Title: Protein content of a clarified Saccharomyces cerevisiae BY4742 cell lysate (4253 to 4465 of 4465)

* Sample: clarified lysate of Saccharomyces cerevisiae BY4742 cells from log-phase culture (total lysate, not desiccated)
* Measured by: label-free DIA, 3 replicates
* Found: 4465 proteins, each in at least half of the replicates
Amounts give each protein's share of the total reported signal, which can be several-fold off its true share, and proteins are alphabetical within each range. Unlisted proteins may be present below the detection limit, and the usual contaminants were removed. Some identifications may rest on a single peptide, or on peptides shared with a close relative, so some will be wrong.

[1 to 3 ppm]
Gene	Name
AEP3	ATPase expression protein 3
AIM34	Altered inheritance of mitochondria protein 34, mitochondrial
ALK2	Serine/threonine-protein kinase Haspin homolog ALK2
ARG81	Arginine metabolism regulation protein II
ASA1	ASTRA-associated protein 1
ASF2	Anti-silencing protein 2
ASI1	ERAD-associated E3 ubiquitin-protein ligase ASI1
ATG15	Putative lipase ATG15
ATG16	Autophagy protein 16
ATG19	Autophagy-related protein 19
ATG5	Autophagy protein 5
ATO3	Ammonia transport outward protein 3
ATP10	Mitochondrial ATPase complex subunit ATP10
ATP23	Mitochondrial inner membrane protease ATP23
AVO2	Target of rapamycin complex 2 subunit AVO2
AZF1	Transcription factor AZF1
BFA1	Mitotic check point protein BFA1
BIT61	Target of rapamycin complex 2 subunit BIT61
BNA2	Indoleamine 2,3-dioxygenase
BOR1	Boron transporter 1
BRL1	Nucleus export protein BRL1
BST1	GPI inositol-deacylase
BUB1	Spindle assembly checkpoint serine/threonine-protein kinase BUB1
BXI1	Bax inhibitor 1
CAD1	AP-1-like transcription factor YAP2
CBT1	Cytochrome b termination protein 1
CDC20	APC/C activator protein CDC20
CEP3	Centromere DNA-binding protein complex CBF3 subunit B
CLN2	G1/S-specific cyclin CLN2
CMC4	Cx9C motif-containing protein 4, mitochondrial
CPR4	Peptidyl-prolyl cis-trans isomerase CPR4
CSG2	Mannosyl phosphorylinositol ceramide synthase regulatory protein CSG2
CTF13	Centromere DNA-binding protein complex CBF3 subunit C
CTL1	Polynucleotide 5'-triphosphatase CTL1
CUE2	Endonuclease CUE2
DGR2	2-deoxy-glucose resistant protein 2
DOG1	2-deoxyglucose-6-phosphate phosphatase 1
DSC2	DSC E3 ubiquitin ligase complex subunit 2
ERD1	Protein ERD1
ERG7	Lanosterol synthase ERG7
ERP6	Protein ERP6
FAR7	Factor arrest protein 7
FMP10	Uncharacterized mitochondrial membrane protein FMP10
FRK1	Fatty acyl-CoA synthetase and RNA processing-associated kinase 1
FRM2	nitroreductase FRM2
FRT1	Protein HPH1
GEP4	Phosphatidylglycerophosphatase GEP4, mitochondrial
GMC1	Putative multicopper oxidase GMC1
GND2	6-phosphogluconate dehydrogenase, decarboxylating 2
GPI1	Phosphatidylinositol N-acetylglucosaminyltransferase subunit GPI1
HAP1	Heme-responsive zinc finger transcription factor HAP1
HBT1	Protein HBT1
HCM1	Forkhead transcription factor HCM1
HER2	Glutamyl-tRNA(Gln) amidotransferase subunit A, mitochondrial
HO	Homothallic switching endonuclease
HTD2	Hydroxyacyl-thioester dehydratase type 2, mitochondrial
ICS2	Increased copper sensitivity protein 2
IGD1	Inhibitor of glycogen debranching 1
IML3	Inner kinetochore subunit IML3
INO1	Inositol-3-phosphate synthase
IPK1	Inositol-pentakisphosphate 2-kinase
IRC15	Increased recombination centers protein 15
ITR2	Myo-inositol transporter 2
JHD2	Histone demethylase JHD2
KRE28	Outer kinetochore KNL1 complex subunit KRE28
LCD1	DNA damage checkpoint protein LCD1
LDB17	Protein LDB17
LPL1	Lipid droplet phospholipase 1
LRS4	Monopolin complex subunit LRS4
MAD3	Spindle assembly checkpoint component MAD3
MCH1	Probable transporter MCH1
MCM22	Inner kinetochore subunit MCM22
MCP2	ABC1 family protein MCP2
MDV1	Mitochondrial division protein 1
MFG1	Morphogenetic regulator of filamentous growth protein 1
MGR3	Mitochondrial inner membrane i-AAA protease supercomplex subunit MGR3
MIC12	MICOS complex subunit MIC12
MLS1	Malate synthase 1
MMP1	S-methylmethionine permease 1
MNE1	Protein MNE1
MNS1	Endoplasmic reticulum mannosyl-oligosaccharide 1,2-alpha-mannosidase
MNT2	Alpha-1,3-mannosyltransferase MNT2
MPS3	Spindle pole body assembly component MPS3
MRF1	Peptide chain release factor 1, mitochondrial
MRM2	rRNA methyltransferase 2, mitochondrial
MRX6	MIOREX complex component 6
MSA1	G1-specific transcription factors activator MSA1
MSS11	Transcription activator MSS11
MTC6	Maintenance of telomere capping protein 6
NEJ1	Non-homologous end-joining protein 1
NNK1	Nitrogen network kinase 1
NUP42	Nucleoporin NUP42
NVJ1	Nucleus-vacuole junction protein 1
OMS1	Methyltransferase OMS1, mitochondrial
OPI1	Transcriptional repressor OPI1
OPI3	Phosphatidyl-N-methylethanolamine N-methyltransferase
PDR3	Transcription factor PDR3
PET122	Protein PET122, mitochondrial
PET20	Protein PET20, mitochondrial
PEX4	Ubiquitin-conjugating enzyme E2-21 kDa
PHD1	Putative transcription factor PHD1
PHS1	Very-long-chain (3R)-3-hydroxyacyl-CoA dehydratase PHS1
PNS1	Protein PNS1
PRM4	Pheromone-regulated membrane protein 4
PRM5	Pheromone-regulated membrane protein 5
PSF3	DNA replication complex GINS protein PSF3
PSO2	DNA cross-link repair protein PSO2/SNM1
PTR3	SPS-sensor component PTR3
PUS2	tRNA pseudouridine(27/28) synthase
RAD55	DNA repair protein RAD55
RAD61	Protein RAD61
RDR1	Protein RDR1
REV1	DNA repair protein REV1
RGT1	Glucose transport transcription regulator RGT1
RIM101	pH-response transcription factor pacC/RIM101
RIM11	Serine/threonine-protein kinase RIM11/MSD1
RIM8	pH-response regulator protein palF/RIM8
ROG1	Putative lipase ROG1
ROT1	Protein ROT1
RRG7	Required for respiratory growth protein 7, mitochondrial
RRN9	RNA polymerase I-specific transcription initiation factor RRN9
SAL1	Truncated non-functional calcium-binding mitochondrial carrier SAL1-1
SAY1	Steryl acetyl hydrolase 1
SLP1	Uncharacterized protein SLP1
SLX5	E3 ubiquitin-protein ligase complex SLX5-SLX8 subunit SLX5
SLY41	Uncharacterized transporter SLY41
SMF1	Manganese transporter SMF1
SNF11	Transcription regulatory protein SNF11
SNM1	Ribonuclease MRP protein subunit SNM1
STE3	Pheromone a factor receptor
STP2	Transcription factor STP2
SWT21	Protein SWT21
TAT2	Tryptophan permease
TBS1	Uncharacterized transcriptional regulatory protein TBS1
THP1	Nuclear mRNA export protein THP1
TOM7	Mitochondrial import receptor subunit TOM7
TPO2	Polyamine transporter 2
TY2B-LR1	Transposon Ty2-LR1 Gag-Pol polyprotein
UGO1	Mitochondrial fusion and transport protein UGO1
URA10	Orotate phosphoribosyltransferase 2
USE1	Protein transport protein USE1
VHR2	Transcription factor VHR2
VMR1	ABC transporter ATP-binding protein/permease VMR1
VPS64	Vacuolar protein sorting-associated protein 64
WAR1	Weak acid resistance protein 1
YBL059W	Uncharacterized protein YBL059W
YBR220C	Uncharacterized membrane protein YBR220C
YBR241C	Probable metabolite transport protein YBR241C
YDL157C	Uncharacterized protein YDL157C, mitochondrial
YDR381C-A	Uncharacterized mitochondrial outer membrane protein YDR381C-A
YEL073C	Uncharacterized protein YEL073C
YEL1	Guanine-nucleotide exchange factor YEL1
YER137C	Uncharacterized protein YEL137C
YGL114W	Putative oligopeptide transporter YGL114W
YGL176C	Uncharacterized protein YGL176C
YGR042W	Uncharacterized protein YGR042W
YGR079W	Putative uncharacterized protein YGR079W
YHR078W	Uncharacterized protein YHR078W
YJL193W	Uncharacterized transporter YJL193W
YJL206C	Putative transcriptional regulatory protein YJL206C
YJR039W	Uncharacterized protein YJR039W
YKR045C	Uncharacterized protein YKR045C
YLR271W	Uncharacterized protein YLR271W
YLR326W	Uncharacterized membrane protein YLR326W
YML020W	Uncharacterized protein YML020W
YMR181C	Uncharacterized protein YMR181C
YMR253C	Uncharacterized membrane protein YMR253C
YNL058C	Vacuolar membrane protein YNL058C
YNL162W-A	Uncharacterized protein YNL162W-A
YNL234W	Uncharacterized globin-like protein YNL234W
YNR040W	Uncharacterized protein YNR040W
YOR097C	Uncharacterized protein YOR097C
YOR342C	Uncharacterized protein YOR342C
YOR389W	Uncharacterized protein YOR389W
YPL034W	Uncharacterized protein YPL034W
YPL071C	Uncharacterized protein YPL071C
YPL077C	Uncharacterized protein YPL077C
YPR010C-A	UPF0495 protein YPR010C-A
ZIP1	Synaptonemal complex protein ZIP1
ZRT1	Zinc-regulated transporter 1

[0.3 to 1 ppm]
Symbol	Name
ARO80	Transcriptional activator ARO80
COX2	Cytochrome c oxidase subunit 2
CSM2	Chromosome segregation in meiosis protein 2
DAL3	Ureidoglycolate lyase
DGA1	Diacylglycerol O-acyltransferase 1
DSE1	Protein DSE1
ENA2/ENA5	Sodium/potassium exporting P-type ATPase 2
IPL1	Aurora kinase
MED6	Mediator of RNA polymerase II transcription subunit 6
MMS4	Crossover junction endonuclease MMS4
MPC1	Mitochondrial pyruvate carrier 1
MRX8	MIOREX complex component 8
ODC1	Mitochondrial 2-oxodicarboxylate carrier 1
PTC6	[Pyruvate dehydrogenase [acetyl-transferring]]-phosphatase 2, mitochondrial
QCR8	Cytochrome b-c1 complex subunit 8, mitochondrial
ROM1	RHO1 GDP-GTP exchange protein 1
SPO73	Sporulation-specific protein 73
STB4	Probable transcriptional regulatory protein STB4
SUV3	ATP-dependent RNA helicase SUV3, mitochondrial
VAC17	vacuole-related protein 17
YAP7	AP-1-like transcription factor YAP7
YBR138C	Uncharacterized protein YBR138C
YHL017W	Uncharacterized membrane protein YHL071W
YJR012C	Uncharacterized protein YJR012C
YPL068C	Uncharacterized protein YPL068C
YPR003C	Putative sulfate transporter YPR003C
YRR1	Zinc finger transcription factor YRR1
YUR1	Probable mannosyltransferase YUR1
ZAP1	Zinc-responsive transcriptional regulator ZAP1

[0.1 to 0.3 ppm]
Gene	Name
ILM1	Protein ILM1
MET32	Transcriptional regulator MET32
VMA16	V-type proton ATPase subunit c''
YLR358C	Uncharacterized protein YLR358C